## MARCHF5 E3 ubiquitin-protein ligase MARCHF5, Homo sapiens (entries 1 to 252 of 504)

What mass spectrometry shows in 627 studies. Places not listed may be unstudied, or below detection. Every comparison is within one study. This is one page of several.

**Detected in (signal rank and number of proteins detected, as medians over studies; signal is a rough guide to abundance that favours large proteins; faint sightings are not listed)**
- OV231 cells | #1200 of 7200 (1 study)
- LX-2 cells | #1300 of 7300 (2 studies, 760 to 1900)
- UM-UC-3 cells | #940 of 3100 (1 study)
- IMR-90 cells | #1500 of 7500 (1 study)
- intestinal organoid monolayers (Homo sapiens with microbial community) | #1700 of 6300 (1 study)
- patient-derived tumoroids | #1700 of 6600 (1 study)
- PEO1 cells | #1800 of 6300 (1 study)
- NCI-H1975 cells | #2000 of 7900 (1 study)
- LNCaP cells | #1800 of 6300 (5 studies, 1800 to 3000)
- VM-Cub-1 cells | #1100 of 2400 (1 study)
- Flp-In T-REx 293 cells | #2100 of 8300 (1 study)
- glioma stem cells | #2000 of 7000 (3 studies, 1800 to 4700)
- NCI-H23 cells | #1900 of 6100 (2 studies, 1300 to 2400)
- hepatic stellate cells | #1900 of 6400 (1 study)
- BT40 cells | #1700 of 4600 (1 study)
- OVCAR-3 cells | #2300 of 8700 (2 studies, 1500 to 3100)
- granulosa cells | #1700 of 4600 (1 study)
- olfactory bulb | #1500 of 3300 (1 study)
- BLM cells | #2200 of 7700 (1 study)
- HBLAK cells | #1300 of 2400 (1 study)
- MCF7-TR cells | #1400 of 3100 (1 study)
- bladder cancer cell lines | #1800 of 4900 (1 study)
- JHOC-5 cells | #2200 of 6900 (2 studies, 1900 to 2400)
- iPSC-derived endothelial cells | #2200 of 6700 (1 study)
- jejunal enterocytes | #2100 of 6200 (1 study)
- PC-3 and PC-3M cells | #1400 of 2600 (1 study)
- brain | #2000 of 5500 (2 studies, 1800 to 2100)
- NCI-H660 cells | #2600 of 9500 (1 study)
- CuFi-5 cells | #1600 of 3700 (1 study)
- iPSC-derived dopaminergic neurons | #2500 of 8800 (1 study)
- lung adenocarcinoma cells | #2300 of 7100 (2 studies, 990 to 3600)
- U-87 MG cells | #2300 of 7400 (3 studies, 1700 to 3500)
- 143B cells | #1800 of 4500 (1 study)
- OE33 cells | #2000 of 5500 (1 study)
- cultured cancer cells | #2500 of 8300 (1 study)
- cultured adipocytes | #2200 of 6000 (1 study)
- BE(2)-C cells | #2400 of 7400 (1 study)
- sperm | #2300 of 6800 (2 studies, 2000 to 2600)
- microglia | #2400 of 7200 (1 study)
- pancreatic cancer cells | #2400 of 7000 (2 studies, 2200 to 2500)
- COR-L24 cells | #2600 of 8500 (1 study)
- EA.hy926 cells | #2500 of 7900 (2 studies, 1500 to 3500)
- kidney cortex | #2300 of 6200 (1 study)
- LS174T cells | #2200 of 6000 (1 study)
- DKFZ-BT40 cells | #2200 of 5600 (1 study)
- bone marrow stromal stem cells | #1800 of 3700 (1 study)
- hepatocyte spheroids | #1600 of 3200 (3 studies, 1100 to 2100)
- SK-MEL-147 cells | #2600 of 8000 (1 study)
- heart | #1900 of 4200 (3 studies, 1600 to 2900)
- teratoma | #1700 of 3400 (1 study)
- SCC-25 cells | #1700 of 3300 (1 study)
- liver sinusoidal endothelial cells | #2400 of 6800 (1 study)
- RD cells | #2600 of 7700 (2 studies, 1900 to 3300)
- SaOS-2 cells | #2500 of 7000 (1 study)
- Merkel cell carcinoma xenograft tumor (Homo sapiens with Mus musculus) | #3100 of 11000 (1 study)
- medulloblastoma | #2500 of 7200 (1 study)
- BxPC-3 cells | #1700 of 3300 (1 study)
- endothelial colony forming cells | #2800 of 8300 (1 study)
- OV81.2 cells | #2600 of 7200 (1 study)
- RH36 cells | #2000 of 4300 (1 study)
- bile duct | #2100 of 4600 (1 study)
- MKN45 cells | #1500 of 2400 (1 study)
- hepatocytes | #2000 of 4300 (6 studies, 1500 to 2300)
- skeletal muscle myotubes | #1800 of 3400 (2 studies, 1600 to 2000)
- OVSAHO cells | #2200 of 5000 (1 study)
- EGI-1 cells | #2300 of 5800 (1 study)
- A549 cells (Homo sapiens with Influenza B virus) | #2300 of 5300 (1 study)
- kidney organoids | #2000 of 4200 (1 study)
- NUGC-4 cells | #1500 of 2300 (1 study)
- kidney endothelial cells | #2900 of 8500 (1 study)
- blood outgrowth endothelial cells | #2900 of 8300 (1 study)
- SU.86.86 cells | #2800 of 7900 (1 study)
- iPSC-derived neurons | #2700 of 6900 (5 studies, 1200 to 2900)
- HaCaT cells | #2900 of 8400 (3 studies, 1000 to 3600)
- SK-HEP-1 cells | #1900 of 3600 (1 study)
- skin tumor | #2600 of 6500 (1 study)
- primary hepatocytes | #2400 of 5400 (2 studies, 2200 to 2500)
- Huh7 cells | #2800 of 7300 (10 studies, middle half 1500 to 3500)
- myotubes | #1600 of 2500 (1 study)
- A673 cells | #2500 of 5900 (2 studies, 2100 to 2900)
- WaGa cells (Homo sapiens with Merkel cell polyomavirus) | #2100 of 4200 (1 study)
- ERα-CALUX cells | #2200 of 4700 (1 study)
- T-REx-293 cells | #2700 of 7100 (2 studies, 2600 to 2900)
- HT-1080 cells | #3000 of 8200 (3 studies, 2800 to 3700)
- interventricular septum | #2400 of 5400 (1 study)
- iPSC-derived cardiomyocytes | #2600 of 6400 (4 studies, 1500 to 3400)
- U251 cells | #2400 of 5400 (3 studies, 2400 to 3100)
- Huh7 cells (Homo sapiens with Severe acute respiratory syndrome coronavirus 2) | #2900 of 7600 (1 study)
- A549 cells | #2900 of 7600 (10 studies, middle half 2500 to 3400)
- cardiac endothelial cells | #3000 of 8400 (1 study)
- induced neurons | #2900 of 7600 (3 studies, 2000 to 4700)
- VL-17A cells | #2600 of 6100 (1 study)
- iPSC-derived cortical neurons | #2500 of 5500 (2 studies, 1900 to 3000)
- intrahepatic cholangiocarcinoma cell lines | #1700 of 2700 (1 study)
- MDA-MB-468 cells | #3500 of 11000 (1 study)
- heart left ventricle | #2800 of 6800 (2 studies, 1800 to 3700)
- CaOV3 cells | #2400 of 5000 (1 study)
- adipocytes | #2100 of 3700 (2 studies, 1600 to 2600)
- A549-ACE2 cells (Homo sapiens with Severe acute respiratory syndrome-related coronavirus) | #2500 of 5700 (1 study)
- MEG-01 cells | #2900 of 7300 (2 studies, 2800 to 2900)
- HFE145 cells | #1600 of 2400 (1 study)
- brain endothelial cells | #3100 of 8500 (1 study)
- MKL-1 cells (Homo sapiens with Merkel cell polyomavirus) | #2100 of 3900 (1 study)
- cardiac organoids | #2500 of 5200 (2 studies, 2000 to 3000)
- NCI-H292 cells | #2600 of 6000 (1 study)
- HSC-6 cells | #1900 of 3200 (1 study)
- iPSC-derived macrophages | #2900 of 7200 (2 studies, 2500 to 3400)
- cardiac microtissue | #2000 of 3300 (1 study)
- RKO cells | #2600 of 5900 (3 studies, 1200 to 4100)
- PeTa cells | #2100 of 3700 (1 study)
- T cells | #2100 of 3700 (1 study)
- brain organoids (Homo sapiens with Oropouche virus) | #2500 of 5200 (1 study)
- IMR-32 cells | #1900 of 3200 (1 study)
- KYSE-270 cells | #3100 of 8300 (1 study)
- SNU-387 cells | #2800 of 6300 (2 studies, 1000 to 4500)
- RPE1 cells | #2500 of 5100 (2 studies, 2100 to 2900)
- germinal vesicle oocytes | #2700 of 6000 (1 study)
- adrenal gland | #2800 of 6300 (1 study)
- DKFZ-BT66 cells | #2600 of 5700 (1 study)
- NCI-H1650 cells | #2000 of 3300 (1 study)
- cerebral organoids | #3000 of 7500 (3 studies, 2000 to 5000)
- pancreatic duct-like organoids | #2300 of 4200 (1 study)
- intracellular in epithelial cells (Pseudomonas aeruginosa with Homo sapiens) | #2300 of 4200 (1 study)
- lung endothelial cells | #3200 of 8500 (1 study)
- 22Rv1 cells | #2600 of 5600 (6 studies, 1600 to 5000)
- liver endothelial cells | #3200 of 8400 (1 study)
- D283 Med cells | #3500 of 9600 (1 study)
- ES-2 cells | #2500 of 4800 (1 study)
- left ventricle | #2500 of 5000 (5 studies, 650 to 3500)
- dentate gyrus | #2500 of 4900 (1 study)
- neural stem cells | #3300 of 8400 (2 studies, 3000 to 3600)
- colorectal cancer organoids | #2900 of 6400 (1 study)
- skin fibroblasts | #2600 of 5000 (4 studies, 2200 to 3800)
- AC16 cells | #2900 of 6500 (2 studies, 2600 to 3200)
- SK-N-BE(2) cells (Homo sapiens with Human alphaherpesvirus 3) | #2700 of 5600 (1 study)
- CA1 region of hippocampus | #2600 of 5300 (1 study)
- GP2d cells | #3000 of 6700 (1 study)
- CD4+ T cells | #3200 of 7700 (2 studies, 1500 to 4900)
- liver | #2500 of 4900 (13 studies, middle half 2100 to 3300)
- iPSC-derived podocytes | #2100 of 3400 (1 study)
- dermal fibroblasts | #2800 of 5900 (5 studies, 1300 to 3500)
- NCI-H929 cells | #3400 of 8500 (1 study)
- 293T cells (Homo sapiens with Severe acute respiratory syndrome coronavirus 2) | #3200 of 7600 (1 study)
- HepG2 cells | #3000 of 7000 (16 studies, middle half 2500 to 3600)
- 293T cells | #3200 of 7600 (1 study)
- NIH:OVCAR-3 cells | #2600 of 4900 (1 study)
- SK-N-BE(2) cells | #3000 of 6600 (2 studies, 2500 to 3500)
- jejunal mucosa | #3000 of 6400 (1 study)
- iPSC-derived midbrain dopaminergic neurons | #3000 of 6800 (2 studies, 2800 to 3300)
- PSN1 cells | #3500 of 8900 (1 study)
- TT cells | #3300 of 8100 (1 study)
- NCI-H2030 cells | #2800 of 5600 (2 studies, 2400 to 3200)
- LPS141 cells | #3000 of 6600 (1 study)
- HAP1 cells | #3200 of 7100 (5 studies, 1600 to 4000)
- right atrial appendage | #2300 of 3900 (1 study)
- LGG275 astrocytoma cells | #2700 of 5300 (1 study)
- C-28/I2 cells | #2300 of 3800 (1 study)
- BT-474 cells | #3300 of 7700 (2 studies, 2900 to 3700)
- gingival fibroblasts (Homo sapiens with Human alphaherpesvirus 1) | #2700 of 5200 (1 study)
- skin organoid epidermis | #3200 of 7100 (1 study)
- HEK293 cells | #3200 of 7000 (29 studies, middle half 2400 to 4100)
- aortic endothelial cells | #3500 of 8600 (1 study)
- craniopharyngioma | #2300 of 3600 (1 study)
- HK-2 cells | #2600 of 4600 (2 studies, 2500 to 2700)
- myocardium | #3000 of 6000 (1 study)
- A549-ACE2 cells | #3000 of 6000 (2 studies, 2500 to 3400)
- lentoid bodies | #3600 of 8700 (1 study)
- PC-3 cells | #3100 of 6400 (9 studies, middle half 2500 to 3500)
- astrocytes | #2700 of 4800 (2 studies)
- HEK293T cells | #3100 of 6300 (24 studies, middle half 2600 to 3400)
- temporal lobe | #2400 of 3800 (1 study)
- placenta barrier model | #3200 of 7000 (1 study)
- cholangiocytes | #3300 of 7500 (1 study)
- mobilized peripheral blood CD34+ cells | #3500 of 8300 (1 study)
- pheochromocytoma cells | #2300 of 3600 (1 study)
- SCaBER cells | #2800 of 5400 (1 study)
- KURAMOCHI cells | #2800 of 5100 (1 study)
- DLD-1 cells | #3400 of 7800 (4 studies, 2700 to 3500)
- low-grade serous ovarian cancer cells | #2300 of 3400 (1 study)
- DU145 cells | #3100 of 6200 (2 studies, 2400 to 3800)
- astrocytes (Homo sapiens with Human immunodeficiency virus 1 with Severe acute respiratory syndrome coronavirus 2) | #2900 of 5600 (1 study)
- bone marrow plasma cells | #2400 of 3900 (1 study)
- proximal tubular epithelial cells | #3100 of 6400 (1 study)
- NBL-S cells | #2400 of 3900 (1 study)
- THP-1 cells | #2700 of 4800 (3 studies, 1900 to 3500)
- 2-cell embryo | #3100 of 6100 (1 study)
- MCF-7 cells | #3200 of 6600 (15 studies, middle half 2700 to 3600)
- HEK293A cells | #2600 of 4400 (1 study)
- VCaP cells | #3100 of 6300 (2 studies, 3000 to 3200)
- bone marrow mesenchymal stromal cells | #2700 of 4800 (2 studies, 2300 to 3200)
- astrocytes (Homo sapiens with Severe acute respiratory syndrome coronavirus 2) | #2900 of 5600 (1 study)
- H4 neuroglioma cells | #2300 of 3500 (1 study)
- olfactory mucosa | #2300 of 3300 (1 study)
- MIA PaCa-2 cells | #3100 of 6100 (8 studies, middle half 2800 to 3400)
- cerebellum | #2400 of 3800 (3 studies, 2400 to 2700)
- OVCAR-8 cells | #3100 of 6000 (1 study)
- HFF-1 cells | #2900 of 5400 (3 studies, 1700 to 4000)
- H1299 cells | #3500 of 7500 (2 studies, 2700 to 4200)
- BT-549 cells | #2300 of 3400 (1 study)
- tumor pericytes | #3000 of 5600 (1 study)
- U2OS cells | #3300 of 6500 (14 studies, middle half 2600 to 4000)
- pancreatic stellate cells | #2600 of 4200 (1 study)
- cancer-associated fibroblasts | #3300 of 6700 (2 studies, 2800 to 3800)
- HUVEC | #3300 of 6500 (5 studies, 1900 to 4000)
- skeletal muscle | #2700 of 4400 (2 studies, 2600 to 2700)
- lung microvascular endothelial cells | #2700 of 4600 (1 study)
- leukemic stem/progenitor cells | #3600 of 7800 (1 study)
- peripheral blood mononuclear cells | #3100 of 5900 (2 studies, 2200 to 4100)
- glioblastoma stem cells | #2400 of 3400 (1 study)
- valve interstitial cells | #3500 of 7600 (1 study)
- ovarian tumor | #3500 of 7300 (3 studies, 3400 to 4600)
- lung tumor | #3300 of 6600 (3 studies, 3100 to 4200)
- aortic smooth muscle cells | #3000 of 5300 (1 study)
- thoracic aorta | #3400 of 6800 (1 study)
- IGROV1 cells | #3000 of 5200 (1 study)
- Panc 10.05 cells | #3000 of 5500 (1 study)
- cortical organoids | #3200 of 6100 (1 study)
- urinary bladder | #2800 of 4600 (1 study)
- colon mucosa | #2800 of 4600 (2 studies, 2700 to 2900)
- MV4-11 cells | #3500 of 7000 (4 studies, 2100 to 3800)
- peripheral blood leukemia cells | #3100 of 5600 (3 studies, 3100 to 3600)
- HUVEC-CS cells | #3200 of 5900 (1 study)
- A2780 cells | #3600 of 7300 (3 studies, 3200 to 5000)
- SK-OV-3 cells | #2900 of 4800 (1 study)
- entorhinal cortex | #2900 of 4800 (1 study)
- A549-ACE2 cells (Homo sapiens with Severe acute respiratory syndrome coronavirus 2) | #3200 of 6000 (2 studies, 2900 to 3600)
- MDA-MB-231 cells | #3100 of 5700 (11 studies, middle half 2700 to 3400)
- keratinocytes | #2700 of 4100 (4 studies, 2300 to 2900)
- Ewing sarcoma xenograft tumors (Homo sapiens with Mus musculus) | #3100 of 5600 (1 study)
- MCF10A cells | #3600 of 7200 (5 studies, 2100 to 4300)
- mesenchymal stem cells | #2900 of 4800 (2 studies, 1400 to 4400)
- MEL202 R625G-DEG cells | #3700 of 7900 (1 study)
- A549 cells (Homo sapiens with Influenza A virus) | #3900 of 8600 (3 studies, 2200 to 4100)
- jejunal enteroids | #3500 of 6700 (1 study)
- stem cell-derived cardiomyocyte aggregates | #2600 of 4000 (1 study)
- SNU-423 cells | #3400 of 6600 (1 study)
- HFF-1 cells (Homo sapiens with Human betaherpesvirus 5) | #3000 of 5100 (1 study)
- A431 cells | #3800 of 8000 (2 studies, 2400 to 5200)
- iPSC-derived astrocytes | #3500 of 6800 (4 studies, 1600 to 3600)
- Jurkat cells | #3600 of 7100 (10 studies, middle half 3100 to 4000)
- LS180 cells | #4400 of 11000 (1 study)
- patient-derived glioblastoma cells | #2700 of 4100 (1 study)
- hippocampus | #2900 of 4700 (2 studies, 2700 to 3100)
- SUM159PT cells | #3100 of 5400 (2 studies)
- SH-SY5Y cells | #3900 of 8400 (7 studies, 3200 to 5600)
- HCT116 cells | #3400 of 6500 (18 studies, middle half 2700 to 4000)
- glioblastoma cells | #4000 of 8700 (2 studies, 3100 to 4900)
- prostate cancer cells | #3900 of 8400 (2 studies, 3800 to 4100)
- T-47D cells | #2900 of 4700 (2 studies, 2200 to 3700)
- retinal pigment epithelium | #3600 of 7100 (1 study)
- HMC3 cells | #3900 of 8100 (2 studies, 2500 to 5300)
- A549 cells (Homo sapiens with Human adenovirus C serotype 5) | #3200 of 5600 (1 study)